## Soluble brain proteome of 18-month-old mice pooled across wild-type, TG2 knockout, APP23 and APP23/TG2 knockout genotypes (rows 1–390 of 1560)

Whole brains of 18-month-old mice were homogenised in a mild detergent buffer, and the soluble fraction was analysed by data-independent (SWATH) mass spectrometry. The animals carried one of four genotypes: wild type; knockout of transglutaminase-2 (TG2), a calcium-dependent enzyme that cross-links proteins; APP23, which overexpresses human amyloid precursor protein with the Swedish mutation and develops amyloid plaques as a model of Alzheimer's disease; or APP23 crossed onto the TG2 knockout. This page pools all four genotypes to describe what the soluble brain extract contains.

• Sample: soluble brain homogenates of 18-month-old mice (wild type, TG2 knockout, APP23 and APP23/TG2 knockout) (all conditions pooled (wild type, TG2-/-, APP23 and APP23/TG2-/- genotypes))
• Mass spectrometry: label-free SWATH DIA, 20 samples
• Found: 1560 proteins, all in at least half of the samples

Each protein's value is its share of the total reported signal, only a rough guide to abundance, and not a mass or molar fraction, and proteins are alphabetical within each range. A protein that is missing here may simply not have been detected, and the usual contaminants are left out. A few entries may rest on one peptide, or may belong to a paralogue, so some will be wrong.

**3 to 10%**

• Actg1
• Plp1

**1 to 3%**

• Calm3
• Eno1
• Gapdh
• Mbp
• Stxbp1
• Syn1
• Tpi1
• Ywhaq

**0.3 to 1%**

• Aco2
• Aldoa
• Amph
• Apoe
• Atp1a1
• Atp6v0a1
• Basp1
• Ca2
• Camk2a
• Cfl1
• Cnp
• Cntn1
• Dnm1
• Eef1a2
• Gap43
• Glul
• Hsp90aa1
• Hspd1
• Idh3a
• Marcks
• Ncam1
• Ndufa4
• Nsf
• Pacsin1
• Pdha1
• Pgam1
• Pgk1
• Pvalb
• Septin5
• Septin7
• Slc1a2
• Slc25a3
• Slc6a11
• Stmn1
• Tkt
• Tppp
• Uqcrc1
• Uqcrc2
• Ywhag

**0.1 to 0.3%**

• Acaca
• Aldh1l1
• Aldh2
• Anxa5
• Ap2a1
• App
• Arfgef3
• Atp2b2
• Atp5f1a
• Atp5f1b
• Atp5pb
• Atp6v0d1
• Atp6v1a
• Atp6v1g2
• Bpnt1
• Brsk1
• Cadps
• Calr
• Canx
• Cend1
• Ckb
• Ckmt1
• Cltb
• Cltc
• Coro1a
• Cox5a
• Crmp1
• Csrp1
• Dld
• Dner
• Dpp6
• Dpysl2
• Eno2
• Enpp6
• Epb41l1
• Epb41l3
• Etfa
• Fscn1
• Gatd3
• Gk
• Gpd2
• Gpi
• Gpm6a
• Gstm1
• Hk1
• Hnrnpa1
• Hsp90ab1
• Hspa4
• Hspa9
• Igsf8
• Immt
• Ipo4
• Kif21a
• Ktn1
• Lasp1
• Ldhb
• Map6
• Mapt
• Mog
• Mpc2
• Mt1
• Mt3
• Mthfd1l
• Napb
• Ncan
• Ndufv1
• Nme1
• Otud6b
• Oxct1
• Oxr1
• Pc
• Pdia3
• Pfkm
• Pgm1
• Phf24
• Pkm
• Plxnc1
• Ppp2r1a
• Ppp3ca
• Prrt2
• Rab14
• Rap1gap
• Rif1
• Rpl6
• Rtn1
• Rtn4
• Scp2
• Scrn1
• Sdhb
• Septin3
• Shmt2
• Sirpa
• Slc12a5
• Slc25a22
• Slk
• Snap91
• Sod1
• Sod2
• Stx1b
• Sucla2
• Suclg1
• Syngr3
• Synj1
• Tomm70
• Tpt1
• Ttn
• Uggt1
• Uqcrh
• Usp5
• Vcp
• Ywhab

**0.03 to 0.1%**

• Aak1
• Acad9
• Acat1
• Acly
• Acot7
• Add1
• Adrm1
• Ahsa1
• Ak1
• Akr1a1
• Aldh5a1
• Aldh9a1
• Aldoc
• Ank2
• Anp32a
• Anxa7
• Ap1b1
• Ap3d1
• Apod
• Arf5
• Arhgdia
• Atp1a2
• Atp1a3
• Atp2a2
• Atp5f1c
• Atp5if1
• Atp5pf
• Atp6v1b2
• Atp6v1c1
• Atp6v1h
• Atxn10
• Bcan
• Bcas1
• Bin1
• Cadm1
• Cadm3
• Cadm4
• Camk2b
• Camkv
• Camsap2
• Capn2
• Caskin1
• Cct2
• Cct5
• Cd82
• Cds2
• Cfl2
• Ckap5
• Clasp2
• Cldn11
• Clip1
• Clta
• Cnbp
• Coro1c
• Cplx1
• Cplx2
• Cs
• Cse1l
• Cttn
• Cyfip2
• Dbn1
• Dbnl
• Dctn1
• Dctn2
• Ddah1
• Dlat
• Dlg1
• Dlg2
• Dnaja2
• Dnajc6
• Dnm1l
• Dnm3
• Dpysl3
• Dstn
• Dync1i1
• Eef2
• Epb41l2
• Epm2aip1
• Eps15l1
• Fasn
• Fis1
• Flot2
• Gabbr2
• Gabra6
• Gad2
• Glod4
• Gltp
• Gnao1
• Gnaq
• Gnb1
• Gnb2
• Got1
• Gprin1
• Gpx4
• Gria4
• Gripap1
• H4c1
• Hepacam
• Hook3
• Hsp90b1
• Hspa12a
• Hspa4l
• Hspa5
• Hspa8
• Hsph1
• Iars2
• Idh1
• Itpr1
• Itsn1
• Kif5a
• Kif5c
• Kpnb1
• L1cam
• Ldha
• Letm1
• Lgi1
• Lman1
• Mag
• Map1a
• Map1b
• Map2
• Map4
• Mdh1
• Mdh2
• Mfn2
• Mri1
• Mt2
• Myh10
• Nae1
• Napg
• Ncam2
• Ncdn
• Nckap1
• Ndufa8
• Ndufv2
• Ndufv3
• Nebl
• Nfasc
• Nherf1
• Nipsnap2
• Nme2
• Npepps
• Npm1
• Nptn
• Nptxr
• Nrcam
• Nrgn
• Nsfl1c
• Nudc
• Oga
• Ogdh
• Opa1
• Osbp
• P4hb
• Padi2
• Pafah1b2
• Pclo
• Pcsk1n
• Pdhx
• Pdxp
• Phb2
• Phyhip
• Por
• Ppfia3
• Ppia
• Ppid
• Ppm1h
• Ppp3r1
• Prkcsh
• Psmb6
• Psmc3
• Psmc4
• Psmc5
• Psmc6
• Psmd2
• Ptma
• Ptprz1
• Pura
• Purb
• Rab11b
• Rab1a
• Rab2a
• Rab35
• Rab5a
• Rab5b
• Rala
• Ran
• Rph3a
• Rps14
• Rps27a
• Ryr2
• Sec14l2
• Septin11
• Septin4
• Septin8
• Sfxn3
• Sgta
• Skp1
• Slc1a4
• Slc25a12
• Slc3a2
• Slc4a4
• Stip1
• Stx12
• Syne1
• Syt1
• Tagln3
• Taldo1
• Tln2
• Tmsb4x
• Tnpo2
• Tnr
• Trap1
• Tspan2
• Ubap2l
• Ube2m
• Uchl1
• Uqcrb
• Uqcrfs1
• Usp14
• Usp15
• Usp7
• Usp9x
• Vdac2
• Vps35
• Wars1
• Wdr7
• Xpo5
• Yars1
• Ywhae

Myelin proteins (PLP1, MBP, CNP) sit near the top alongside synaptic proteins such as synapsin-1, Munc18-1 (STXBP1) and dynamin-1, and the glycolytic enzymes GAPDH, enolase and triosephosphate isomerase. High hemoglobin beta and albumin come from blood in the unperfused tissue rather than from brain cells. Astrocyte transporters for glutamate (SLC1A2) and GABA (SLC6A11), glutamine synthetase and apolipoprotein E are also prominent. The values are each protein's share of the total measured intensity, not absolute amounts.